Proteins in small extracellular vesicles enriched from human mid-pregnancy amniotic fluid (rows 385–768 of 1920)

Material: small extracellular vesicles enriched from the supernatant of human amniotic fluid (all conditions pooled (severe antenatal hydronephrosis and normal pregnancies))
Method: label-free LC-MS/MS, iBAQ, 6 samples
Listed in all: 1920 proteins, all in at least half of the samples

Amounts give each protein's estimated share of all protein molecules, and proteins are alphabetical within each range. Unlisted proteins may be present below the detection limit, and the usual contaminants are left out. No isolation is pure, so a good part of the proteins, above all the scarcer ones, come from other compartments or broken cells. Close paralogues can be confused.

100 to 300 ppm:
ABHD14B (Putative protein-lysine deacylase ABHD14B): known location: cytoplasm and nucleus; ACE (Angiotensin-converting enzyme): known location: cell membrane and cytoplasm; ACP3 (Prostatic acid phosphatase): known location: secreted and cell membrane; ACTG1 (Actin, cytoplasmic 2): known location: cytoplasm and cytoskeleton; ACTR3 (Actin-related protein 3): known location: cytoplasm and cytoskeleton; ADGRG6 (Adhesion G-protein coupled receptor G6): known location: cell membrane; AGRN (Agrin): known location: secreted and extracellular space; AHCY (Adenosylhomocysteinase): known location: cytoplasm and melanosome; AKR1B1 (Aldo-keto reductase family 1 member B1): known location: cytoplasm; ALPI (Intestinal-type alkaline phosphatase): known location: cell membrane; ANKS4B (Ankyrin repeat and SAM domain-containing protein 4B): known location: cell projection and microvillus; ANXA6 (Annexin A6): known location: cytoplasm and melanosome; AOC1 (Diamine oxidase [copper-containing]): known location: secreted and extracellular space; APCS (Serum amyloid P-component): known location: secreted; APOC2 (Apolipoprotein C-II): known location: secreted; APOC3 (Apolipoprotein C-III): known location: secreted; APOF (Apolipoprotein F): known location: secreted.
APOM (Apolipoprotein M): known location: secreted; APRT (Adenine phosphoribosyltransferase): known location: cytoplasm; ARL3 (ADP-ribosylation factor-like protein 3): known location: Golgi and cytoplasm; ARPC2 (Actin-related protein 2/3 complex subunit 2): known location: cytoplasm and cytoskeleton; ARPC3 (Actin-related protein 2/3 complex subunit 3): known location: cytoplasm and cytoskeleton; ASS1 (Argininosuccinate synthase): known location: cytoplasm and cytosol; ATP1A1 (Sodium/potassium-transporting ATPase subunit alpha-1): known location: cell membrane and basolateral cell membrane; ATP1B1 (Sodium/potassium-transporting ATPase subunit beta-1): known location: cell membrane and apical cell membrane; B4GALT1 (Beta-1,4-galactosyltransferase 1): known location: Golgi and cell membrane; BAIAP2L1 (BAR/IMD domain-containing adapter protein 2-like 1): known location: cytoplasm and cytoskeleton; BDH2 (Dehydrogenase/reductase SDR family member 6): known location: cytoplasm; BRK1 (Protein BRICK1): known location: cytoplasm and cytoskeleton; BSG (Basigin): known location: melanosome and cell membrane; C11orf52 (Uncharacterized protein C11orf52); C6 (Complement component C6): known location: secreted and target cell membrane; C8A (Complement component C8 alpha chain): known location: secreted and target cell membrane; CAPN1 (Calpain-1 catalytic subunit): known location: cytoplasm and cell membrane.
CAPN7 (Calpain-7): known location: nucleus; CAPNS1 (Calpain small subunit 1): known location: cytoplasm and cell membrane; CAPZA1 (F-actin-capping protein subunit alpha-1): known location: cytoplasm and cytoskeleton; CAPZA2 (F-actin-capping protein subunit alpha-2); CAPZB (F-actin-capping protein subunit beta): known location: cytoplasm and cytoskeleton; CAV1 (Caveolin-1): known location: Golgi and cell membrane; CBR1 (Carbonyl reductase [NADPH] 1): known location: cytoplasm; CD109 (CD109 antigen): known location: cell membrane; CEACAM1 (Cell adhesion molecule CEACAM1): known location: cell membrane and lateral cell membrane; CEACAM5 (Cell adhesion molecule CEACAM5): known location: cell membrane and apical cell membrane; CEACAM6 (Cell adhesion molecule CEACAM6): known location: cell membrane and apical cell membrane; CELA3A (Chymotrypsin-like elastase family member 3A); CHMP1A (Charged multivesicular body protein 1a): known location: cytoplasm and endosome membrane; CHMP2B (Charged multivesicular body protein 2b): known location: cytoplasm and cytosol; CHMP3 (Charged multivesicular body protein 3): known location: cytoplasm and cytosol; CHMP4A (Charged multivesicular body protein 4a): known location: cytoplasmic vesicle membrane and late endosome membrane; CHMP4C (Charged multivesicular body protein 4c): known location: cytoplasm and cytosol.
CHMP6 (Charged multivesicular body protein 6): known location: endomembrane system and endosome membrane; CLDN18 (Claudin-18): known location: cell junction and tight junction; CLTC (Clathrin heavy chain 1): known location: cytoplasmic vesicle membrane and membrane; CNDP2 (Cytosolic non-specific dipeptidase): known location: cytoplasm; CNP (2',3'-cyclic-nucleotide 3'-phosphodiesterase): known location: membrane and melanosome; COL1A2 (Collagen alpha-2(I) chain): known location: secreted and extracellular space; COL3A1 (Collagen alpha-1(III) chain): known location: secreted and extracellular space; COL7A1 (Collagen alpha-1(VII) chain): known location: secreted and extracellular space; COTL1 (Coactosin-like protein): known location: cytoplasm and cytoskeleton; CRB3 (Protein crumbs homolog 3): known location: apical cell membrane and cell junction; CRNN (Cornulin): known location: cytoplasm; CRYAB (Alpha-crystallin B chain): known location: cytoplasm and nucleus; CRYZ (Quinone oxidoreductase): known location: cytoplasm; CTRB2/CTRB1 (Chymotrypsinogen B2): known location: secreted and extracellular space; CTSA (Lysosomal protective protein): known location: lysosome; CTSB (Cathepsin B): known location: lysosome and melanosome; CTSD (Cathepsin D): known location: lysosome and melanosome.
CUBN (Cubilin): known location: apical cell membrane and cell membrane; CYSRT1 (Cysteine-rich tail protein 1): known location: cornified envelope; DPYSL2 (Dihydropyrimidinase-related protein 2): known location: cytoplasm and cytosol; EBI3 (Interleukin-27 subunit beta): known location: secreted; ECM1 (Extracellular matrix protein 1): known location: secreted and extracellular space; EDIL3 (EGF-like repeat and discoidin I-like domain-containing protein 3): known location: secreted; EEF2 (Elongation factor 2): known location: cytoplasm and nucleus; EFEMP1 (EGF-containing fibulin-like extracellular matrix protein 1): known location: secreted and extracellular space; EIF5A/EIF5A2/EIF5AL1 (Eukaryotic translation initiation factor 5A-1): known location: cytoplasm and nucleus; ENPEP (Glutamyl aminopeptidase): known location: cell membrane; ENPP3 (Ectonucleotide pyrophosphatase/phosphodiesterase family member 3): known location: cell membrane and apical cell membrane; F10 (Coagulation factor X): known location: secreted; F11R (Junctional adhesion molecule A): known location: cell junction and tight junction; F3 (Tissue factor): known location: membrane and secreted; FBN1 (Fibrillin-1): known location: secreted and extracellular space; FETUB (Fetuin-B): known location: secreted; FLNB (Filamin-B): known location: cytoplasm and cell cortex.
FLOT1 (Flotillin-1): known location: cell membrane and endosome; FLT1 (Vascular endothelial growth factor receptor 1): known location: cell membrane and endosome; FMOD (Fibromodulin): known location: secreted and extracellular space; FRK (Tyrosine-protein kinase FRK): known location: cytoplasm and nucleus; FSCN1 (Fascin): known location: cytoplasm and cytosol; FTH1 (Ferritin heavy chain): known location: cytoplasm and lysosome; FUCA2 (Plasma alpha-L-fucosidase): known location: secreted; GANAB (Neutral alpha-glucosidase AB): known location: endoplasmic reticulum and Golgi; GIPC1 (PDZ domain-containing protein GIPC1): known location: cytoplasm and membrane; GJA1 (Gap junction alpha-1 protein): known location: cell membrane and cell junction; GNA13 (Guanine nucleotide-binding protein subunit alpha-13): known location: cell membrane and melanosome; GNAI1 (Guanine nucleotide-binding protein G(i) subunit alpha-1): known location: nucleus and cytoplasm; GNG10 (Guanine nucleotide-binding protein G(I)/G(S)/G(O) subunit gamma-10): known location: cell membrane; GRB2 (Growth factor receptor-bound protein 2): known location: nucleus and cytoplasm; H2BC21/H2BC3/H2BC17/… (Histone H2B type 2-E): known location: nucleus and chromosome; HBZ (Hemoglobin subunit zeta); HEBP2 (Heme-binding protein 2): known location: cytoplasm and mitochondrion.
HEXB (Beta-hexosaminidase subunit beta): known location: lysosome and cytoplasmic vesicle; HP (Haptoglobin): known location: secreted; HSP90AB1 (Heat shock protein HSP 90-beta): known location: cytoplasm and melanosome; HSP90B1 (Endoplasmin): known location: endoplasmic reticulum and sarcoplasmic reticulum lumen; HTRA1 (Serine protease HTRA1): known location: cell membrane and secreted; IDH1 (Isocitrate dehydrogenase [NADP] cytoplasmic): known location: cytoplasm and cytosol; IGHG4 (Immunoglobulin heavy constant gamma 4): known location: secreted and cell membrane; IGHV1-18/IGHV1-2 (Immunoglobulin heavy variable 1-18): known location: secreted and cell membrane; IGHV3-23/IGHV3-30-5/IGHV3-30 (Immunoglobulin heavy variable 3-23): known location: secreted and cell membrane; IGHV3-7/IGHV3-48/IGHV3-11/… (Immunoglobulin heavy variable 3-7): known location: secreted and cell membrane; IGHV6-1 (Immunoglobulin heavy variable 6-1): known location: secreted and cell membrane; IGKV3-20 (Immunoglobulin kappa variable 3-20): known location: secreted and cell membrane; IGLV3-19 (Immunoglobulin lambda variable 3-19): known location: secreted and cell membrane; IGLV3-9/IGLV3-21 (Immunoglobulin lambda variable 3-9): known location: secreted and cell membrane; IL1RN (Interleukin-1 receptor antagonist protein): known location: secreted and cytoplasm; IQGAP1 (Ras GTPase-activating-like protein IQGAP1): known location: cell membrane and nucleus; ITGA1 (Integrin alpha-1): known location: membrane.
ITGB6 (Integrin beta-6): known location: cell membrane and cell junction; ITIH4 (Inter-alpha-trypsin inhibitor heavy chain H4): known location: secreted; JCHAIN (Immunoglobulin J chain): known location: secreted; KNG1 (Kininogen-1): known location: secreted and extracellular space; KRT8 (Keratin, type II cytoskeletal 8): known location: cytoplasm and nucleus; LAMA2 (Laminin subunit alpha-2): known location: secreted and extracellular space; LAMA3 (Laminin subunit alpha-3): known location: secreted and extracellular space; LAMA5 (Laminin subunit alpha-5): known location: secreted and extracellular space; LAMB3 (Laminin subunit beta-3): known location: secreted and extracellular space; LAMC2 (Laminin subunit gamma-2): known location: secreted and extracellular space; LASP1 (LIM and SH3 domain protein 1): known location: cytoplasm and cell cortex; LDLRAD1 (Low-density lipoprotein receptor class A domain-containing protein 1): known location: membrane; LGALS1 (Galectin-1): known location: secreted and extracellular space; LHFPL2 (LHFPL tetraspan subfamily member 2 protein): known location: membrane; LRG1 (Leucine-rich alpha-2-glycoprotein): known location: secreted; LY6D (Lymphocyte antigen 6D): known location: cell membrane; MAMDC4 (Apical endosomal glycoprotein): known location: membrane.
MARCKS (Myristoylated alanine-rich C-kinase substrate): known location: cell membrane and cytoplasm; MARCKSL1 (MARCKS-related protein): known location: cytoplasm and cytoskeleton; MDH1 (Malate dehydrogenase, cytoplasmic): known location: cytoplasm and cytosol; MELTF (Melanotransferrin): known location: cell membrane; MFAP5 (Microfibrillar-associated protein 5): known location: secreted and extracellular space; MITD1 (MIT domain-containing protein 1): known location: late endosome membrane and midbody; MPST (3-mercaptopyruvate sulfurtransferase): known location: cytoplasm and mitochondrion; MUC6 (Mucin-6): known location: secreted; MYADM (Myeloid-associated differentiation marker): known location: membrane; MYH9 (Myosin-9): known location: cytoplasm and cytoskeleton; MYO1A (Unconventional myosin-Ia); MYO1C (Unconventional myosin-Ic): known location: cytoplasm and nucleus; MYO7B (Unconventional myosin-VIIb): known location: cytoplasm and cytoskeleton; NAGK (N-acetyl-D-glucosamine kinase); NHERF2 (Na(+)/H(+) exchange regulatory cofactor NHE-RF2): known location: endomembrane system and nucleus; NID1 (Nidogen-1): known location: secreted and extracellular space; NOTUM (Palmitoleoyl-protein carboxylesterase NOTUM): known location: secreted.
NPC1L1 (NPC1-like intracellular cholesterol transporter 1): known location: apical cell membrane and cell membrane; NPEPPS (Puromycin-sensitive aminopeptidase): known location: cytoplasm and cytosol; OAF (Out at first protein homolog); OCC1 (Overexpressed in colon carcinoma 1 protein); OGN (Mimecan): known location: secreted and extracellular space; ORM2 (Alpha-1-acid glycoprotein 2): known location: secreted; OTUB1 (Ubiquitin thioesterase OTUB1): known location: cytoplasm; P0DOX7 (Immunoglobulin kappa light chain): known location: secreted and cell membrane; PBLD (Phenazine biosynthesis-like domain-containing protein); PCBP1 (Poly(rC)-binding protein 1): known location: nucleus and cytoplasm; PDZK1/PDZK1P1 (Na(+)/H(+) exchange regulatory cofactor NHE-RF3): known location: membrane and cell membrane; PGD (6-phosphogluconate dehydrogenase, decarboxylating): known location: cytoplasm; PGLS (6-phosphogluconolactonase): known location: cytoplasm; PGLYRP2 (N-acetylmuramoyl-L-alanine amidase): known location: secreted and membrane; PGM1 (Phosphoglucomutase-1): known location: cytoplasm; PHGDH (D-3-phosphoglycerate dehydrogenase); PHPT1 (14 kDa phosphohistidine phosphatase): known location: cytoplasm.
PIGR (Polymeric immunoglobulin receptor): known location: cell membrane and secreted; PLCD1 (1-phosphatidylinositol 4,5-bisphosphate phosphodiesterase delta-1); PLLP (Plasmolipin): known location: cell membrane and myelin membrane; PLP2 (Proteolipid protein 2): known location: membrane; PLS3 (Plastin-3): known location: cytoplasm; PLSCR3 (Phospholipid scramblase 3): known location: mitochondrion and nucleus; PODXL (Podocalyxin): known location: apical cell membrane and cell projection; POSTN (Periostin): known location: Golgi and secreted; PPIB (Peptidyl-prolyl cis-trans isomerase B): known location: virion and endoplasmic reticulum; PRKAR2A (cAMP-dependent protein kinase type II-alpha regulatory subunit): known location: cytoplasm and cell membrane; PRRT1B (Proline rich transmembrane protein 1B): known location: membrane; PTGDS (Prostaglandin-H2 D-isomerase): known location: rough endoplasmic reticulum and nucleus; PTK7 (Inactive tyrosine-protein kinase 7): known location: membrane and cell junction; PTPRJ (Receptor-type tyrosine-protein phosphatase eta): known location: cell membrane and cell projection; PTTG1IP (Pituitary tumor-transforming gene 1 protein-interacting protein): known location: membrane and cytoplasm; RAB14 (Ras-related protein Rab-14): known location: recycling endosome and early endosome membrane; RAB1B (Ras-related protein Rab-1B): known location: cytoplasm and membrane.
RAB25 (Ras-related protein Rab-25): known location: cell membrane and cytoplasmic vesicle; RAB2A/RAB2B (Ras-related protein Rab-2A): known location: endoplasmic reticulum and melanosome; RAB5A (Ras-related protein Rab-5A): known location: cell membrane and early endosome membrane; RAB5B (Ras-related protein Rab-5B): known location: cell membrane and early endosome membrane; RAB8A (Ras-related protein Rab-8A): known location: cell membrane and Golgi; RBP1 (Retinol-binding protein 1): known location: cytoplasm and lipid droplet; RDX (Radixin): known location: cell membrane and cytoplasm; REN (Renin): known location: secreted and membrane; RHOF (Rho-related GTP-binding protein RhoF): known location: cell membrane and cytoplasm; RPL10A (Large ribosomal subunit protein uL1): known location: cytoplasm; RPSA (Small ribosomal subunit protein uS2): known location: cell membrane and cytoplasm; RRAS (Ras-related protein R-Ras): known location: cell membrane; RRAS2 (Ras-related protein R-Ras2): known location: cell membrane and Golgi; S100A13 (Protein S100-A13): known location: cytoplasm and secreted; SCARB1 (Scavenger receptor class B member 1): known location: cell membrane and membrane; SELENBP1 (Methanethiol oxidase): known location: nucleus and cytoplasm; SERPINA4 (Kallistatin): known location: secreted.
SERPINB1 (Leukocyte elastase inhibitor): known location: secreted and cytoplasm; SERPINB2 (Plasminogen activator inhibitor 2): known location: cytoplasm and secreted; SERPINE1 (Plasminogen activator inhibitor 1): known location: secreted; SERPINF2 (Alpha-2-antiplasmin): known location: secreted; SH3BGRL3 (SH3 domain-binding glutamic acid-rich-like protein 3): known location: cytoplasm and cytosol; SLC13A2 (Solute carrier family 13 member 2): known location: apical cell membrane; SLC15A2 (Solute carrier family 15 member 2): known location: apical cell membrane and cytoplasmic vesicle; SLC3A2 (Amino acid transporter heavy chain SLC3A2): known location: apical cell membrane and cell membrane; SLC46A1 (Proton-coupled folate transporter): known location: cell membrane and apical cell membrane; SLC5A12 (Sodium-coupled monocarboxylate transporter 2): known location: apical cell membrane; SLC5A6 (Sodium-dependent multivitamin transporter): known location: cell membrane and apical cell membrane; SLC5A9 (Sodium/glucose cotransporter 4): known location: cell membrane; SLC6A14 (Sodium- and chloride-dependent neutral and basic amino acid transporter B(0+)): known location: membrane and apical cell membrane; SLCO4C1 (Solute carrier organic anion transporter family member 4C1): known location: basolateral cell membrane; SLPI (Antileukoproteinase): known location: secreted; SNF8 (Vacuolar-sorting protein SNF8): known location: cytoplasm and endosome membrane; SNX18 (Sorting nexin-18): known location: endomembrane system and endosome membrane.
SOD1 (Superoxide dismutase [Cu-Zn]): known location: cytoplasm and nucleus; SRC (Proto-oncogene tyrosine-protein kinase Src): known location: cell membrane and mitochondrion; ST13/ST13P4/ST13P5 (Hsc70-interacting protein): known location: cytoplasm; STK24 (Serine/threonine-protein kinase 24): known location: cytoplasm and nucleus; STX3 (Syntaxin-3): known location: apical cell membrane and nucleus; STX7 (Syntaxin-7): known location: early endosome membrane; STXBP2 (Syntaxin-binding protein 2); SYPL1 (Synaptophysin-like protein 1): known location: cytoplasmic vesicle membrane and melanosome; TALDO1 (Transaldolase): known location: nucleus and cytoplasm; TFF1 (Trefoil factor 1): known location: secreted; TFF2 (Trefoil factor 2): known location: secreted; TIMP3 (Metalloproteinase inhibitor 3): known location: secreted and extracellular space; TMPRSS2 (Transmembrane protease serine 2): known location: cell membrane and secreted; TNC (Tenascin): known location: secreted and extracellular space; TOLLIP (Toll-interacting protein): known location: cytoplasm and endosome; TPP1 (Tripeptidyl-peptidase 1): known location: lysosome and melanosome; TPT1 (Translationally-controlled tumor protein): known location: cytoplasm.
TSKU (Tsukushi): known location: secreted; TUBB (Tubulin beta chain): known location: cytoplasm and cytoskeleton; UBE2D3/UBE2D2 (Ubiquitin-conjugating enzyme E2 D3): known location: cell membrane and endosome membrane; UBE2N/UBE2NL (Ubiquitin-conjugating enzyme E2 N): known location: nucleus and cytoplasm; UBL3 (Ubiquitin-like protein 3): known location: cell membrane; UEVLD (Ubiquitin-conjugating enzyme E2 variant 3); USH1C (Harmonin): known location: cytoplasm and cytosol; VAMP3/VAMP2 (Vesicle-associated membrane protein 3): known location: early endosome membrane and recycling endosome membrane; VAT1 (Synaptic vesicle membrane protein VAT-1 homolog): known location: cytoplasm and mitochondrion; VPS37D (Vacuolar protein sorting-associated protein 37D): known location: late endosome membrane; YWHAH (14-3-3 protein eta).

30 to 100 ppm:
ACO1 (Cytoplasmic aconitate hydratase): known location: cytoplasm and cytosol; ADAMTS5 (A disintegrin and metalloproteinase with thrombospondin motifs 5): known location: secreted and extracellular space; ADH5 (Alcohol dehydrogenase class-3): known location: cytoplasm; AFP (Alpha-fetoprotein): known location: secreted; ALPL (Alkaline phosphatase, tissue-nonspecific isozyme): known location: cell membrane and extracellular vesicle membrane; ANO6 (Anoctamin-6): known location: cell membrane; ANXA8/ANXA8L1 (Annexin A8); ATP11A (Phospholipid-transporting ATPase IH): known location: cell membrane and early endosome; ATP2B4 (Plasma membrane calcium-transporting ATPase 4): known location: cell membrane and cell projection; BPIFB2 (BPI fold-containing family B member 2): known location: secreted.
C1QA (Complement C1q subcomponent subunit A): known location: secreted and cell surface; C1R (Complement C1r subcomponent): known location: secreted and cell surface; C1S (Complement C1s subcomponent): known location: secreted and cell surface; CA4 (Carbonic anhydrase 4): known location: cell membrane; CACNA2D2 (Voltage-dependent calcium channel subunit alpha-2/delta-2): known location: membrane; CAPN2 (Calpain-2 catalytic subunit): known location: cytoplasm and cell membrane; CAPN5 (Calpain-5); CCT3 (T-complex protein 1 subunit gamma): known location: cytoplasm; CCT4 (T-complex protein 1 subunit delta): known location: cytoplasm and melanosome; CCT7 (T-complex protein 1 subunit eta): known location: cytoplasm.
CCT8 (T-complex protein 1 subunit theta): known location: cytoplasm and cytoskeleton; CD151 (CD151 antigen): known location: cell membrane; CDH1 (Cadherin-1): known location: cell junction and adherens junction; CDHR2 (Cadherin-related family member 2): known location: apical cell membrane and cell projection; CDHR4 (Cadherin-related family member 4): known location: membrane; CFB (Complement factor B): known location: secreted and cell surface; CFI (Complement factor I): known location: secreted and extracellular space; CHST14 (Carbohydrate sulfotransferase 14): known location: Golgi; CLDN1 (Claudin-1): known location: cell junction and tight junction; CPNE1 (Copine-1): known location: nucleus and cytoplasm.
CST3 (Cystatin-C): known location: secreted; CTRC (Chymotrypsin-C); CTSC (Dipeptidyl peptidase 1): known location: lysosome; CTSH (Pro-cathepsin H): known location: lysosome; DDAH2 (Putative hydrolase DDAH2): known location: cytoplasm and mitochondrion; DDRGK1 (DDRGK domain-containing protein 1): known location: endoplasmic reticulum; DIP2B (Disco-interacting protein 2 homolog B): known location: cell projection and dendrite; DNAJC5 (DnaJ homolog subfamily C member 5): known location: cytoplasm and cytosol; ENPP1 (Ectonucleotide pyrophosphatase/phosphodiesterase family member 1): known location: cell membrane and basolateral cell membrane; ESD (S-formylglutathione hydrolase): known location: cytoplasm and cytoplasmic vesicle.
F9 (Coagulation factor IX): known location: secreted; FLOT2 (Flotillin-2): known location: cell membrane and membrane; FSTL3 (Follistatin-related protein 3): known location: secreted and nucleus; GALE (UDP-glucose 4-epimerase); GBA1 (Lysosomal acid glucosylceramidase): known location: lysosome; GBA3 (Cytosolic beta-glucosidase): known location: cytoplasm and cytosol; GDPD3 (Lysophospholipase D GDPD3): known location: membrane and cytoplasm; GLO1 (Lactoylglutathione lyase); GLRX (Glutaredoxin-1): known location: cytoplasm; GPI (Glucose-6-phosphate isomerase): known location: cytoplasm and secreted.
GSTM3 (Glutathione S-transferase Mu 3): known location: cytoplasm; HABP2 (Factor VII-activating protease): known location: secreted; HBD (Hemoglobin subunit delta); HBM (Hemoglobin subunit mu); HEBP1 (Heme-binding protein 1): known location: cytoplasm; HGS (Hepatocyte growth factor-regulated tyrosine kinase substrate): known location: cytoplasm and early endosome membrane; HRG (Histidine-rich glycoprotein): known location: secreted; IGF2 (Insulin-like growth factor 2): known location: secreted; IGFBP4 (Insulin-like growth factor-binding protein 4): known location: secreted; IGHV3-74/IGHV3-53/IGHV3-66/… (Immunoglobulin heavy variable 3-74): known location: secreted and cell membrane.
IGLV1-40 (Immunoglobulin lambda variable 1-40): known location: secreted and cell membrane; IGLV1-51 (Immunoglobulin lambda variable 1-51): known location: secreted and cell membrane; IL1RAP (Interleukin-1 receptor accessory protein): known location: cell membrane and secreted; LAMP2 (Lysosome-associated membrane glycoprotein 2): known location: lysosome and endosome membrane; LGALS7 (Galectin-7): known location: cytoplasm and nucleus; LIMS1 (LIM and senescent cell antigen-like-containing domain protein 1): known location: cell junction and focal adhesion; LIN7C (Protein lin-7 homolog C): known location: cell membrane and basolateral cell membrane; LYPD3 (Ly6/PLAUR domain-containing protein 3): known location: cell membrane; MATN2 (Matrilin-2): known location: secreted; MGAT1 (Alpha-1,3-mannosyl-glycoprotein 2-beta-N-acetylglucosaminyltransferase): known location: Golgi and cytoplasm.
MOB1A/MOB1B (MOB kinase activator 1A); MVB12B (Multivesicular body subunit 12B): known location: endosome and late endosome membrane; MYH14 (Myosin-14); MYO1B (Unconventional myosin-Ib); MYO6 (Unconventional myosin-VI): known location: Golgi and nucleus; NAPA (Alpha-soluble NSF attachment protein): known location: cell membrane; NAPSA (Napsin-A): known location: secreted; NCSTN (Nicastrin): known location: membrane and cytoplasmic vesicle membrane; NDRG1 (Protein NDRG1): known location: cytoplasm and cytosol; NPTN (Neuroplastin): known location: cell membrane and postsynaptic density.
PACSIN2 (Protein kinase C and casein kinase substrate in neurons protein 2): known location: cytoplasm and cytoskeleton; PARK7 (Parkinson disease protein 7): known location: cell membrane and cytoplasm; PDLIM1 (PDZ and LIM domain protein 1): known location: cytoplasm and cytoskeleton; PPIC (Peptidyl-prolyl cis-trans isomerase C): known location: cytoplasm; PPP1CB (Serine/threonine-protein phosphatase PP1-beta catalytic subunit): known location: cytoplasm and nucleus; PPP2R1A (Serine/threonine-protein phosphatase 2A 65 kDa regulatory subunit A alpha isoform): known location: cytoplasm and nucleus; PRSS23 (Serine protease 23): known location: secreted; PSMA1 (Proteasome subunit alpha type-1): known location: cytoplasm and nucleus; RAB13 (Ras-related protein Rab-13): known location: cell membrane and cytoplasmic vesicle membrane; RAB21 (Ras-related protein Rab-21): known location: endoplasmic reticulum and Golgi.
RAB22A (Ras-related protein Rab-22A): known location: endosome membrane and cell membrane; RACK1 (Small ribosomal subunit protein RACK1): known location: cell membrane and cytoplasm; RAP2B (Ras-related protein Rap-2b): known location: recycling endosome membrane; RARRES1 (Retinoic acid receptor responder protein 1): known location: membrane and secreted; RNH1 (Ribonuclease inhibitor): known location: cytoplasm and nucleus; RNPEP (Aminopeptidase B): known location: secreted; RPL12 (Large ribosomal subunit protein uL11): known location: cytoplasm; RPL18 (Large ribosomal subunit protein eL18): known location: cytoplasm and cytosol; RPL22 (Large ribosomal subunit protein eL22): known location: cytoplasm; RPS16 (Small ribosomal subunit protein uS9): known location: cytoplasm and nucleus.
RPS25 (Small ribosomal subunit protein eS25): known location: cytoplasm; RPS8 (Small ribosomal subunit protein eS8): known location: cytoplasm and membrane; RPS9 (Small ribosomal subunit protein uS4): known location: cytoplasm and nucleus; SEPTIN2 (Septin-2): known location: cytoplasm and cytoskeleton; SFTPD (Pulmonary surfactant-associated protein D): known location: secreted and extracellular space; SH3BGRL (Adapter SH3BGRL): known location: cytoplasm and cytosol; SLC11A2 (Natural resistance-associated macrophage protein 2): known location: early endosome membrane and apical cell membrane; SLC26A2 (Sulfate transporter): known location: cell membrane and apical cell membrane; SLC2A5 (Solute carrier family 2, facilitated glucose transporter member 5): known location: apical cell membrane and cell membrane; SLC4A1 (Band 3 anion transport protein): known location: cell membrane and basolateral cell membrane.
SLK (STE20-like serine/threonine-protein kinase): known location: cytoplasm; SORD (Sorbitol dehydrogenase): known location: mitochondrion and cell projection; STARD10 (START domain-containing protein 10): known location: cell projection and cilium; SULT1A1/SULT1A2 (Sulfotransferase 1A1): known location: cytoplasm; SULT1B1 (Sulfotransferase 1B1): known location: cytoplasm; SULT2A1 (Sulfotransferase 2A1): known location: cytoplasm; TAC3 (Tachykinin-3): known location: secreted; TCP1 (T-complex protein 1 subunit alpha): known location: cytoplasm and cytosol; THY1 (Thy-1 membrane glycoprotein): known location: cell membrane; TMEM30A (Cell cycle control protein 50A): known location: membrane and cell membrane.
TOM1L1 (TOM1-like protein 1): known location: Golgi and endosome membrane; TUBA1A/TUBA3D/TUBA3C/… (Tubulin alpha-1A chain): known location: cytoplasm and cytoskeleton; TUBB8 (Tubulin beta-8 chain): known location: cytoplasm and cytoskeleton; TXNDC17 (Thioredoxin domain-containing protein 17): known location: cytoplasm; TYMP (Thymidine phosphorylase); UBA1 (Ubiquitin-like modifier-activating enzyme 1): known location: cytoplasm and mitochondrion; UGDH (UDP-glucose 6-dehydrogenase); VCP (Transitional endoplasmic reticulum ATPase): known location: cytoplasm and cytosol; VPS25 (Vacuolar protein-sorting-associated protein 25): known location: cytoplasm and endosome membrane; VPS29 (Vacuolar protein sorting-associated protein 29): known location: cytoplasm and membrane.
VPS37C (Vacuolar protein sorting-associated protein 37C): known location: late endosome membrane; VPS4A (Vacuolar protein sorting-associated protein 4A): known location: late endosome membrane and midbody; WNT5A (Protein Wnt-5a): known location: secreted and extracellular space; YES1 (Tyrosine-protein kinase Yes): known location: cell membrane and cytoplasm; YWHAG (14-3-3 protein gamma): known location: cytoplasm and cytosol.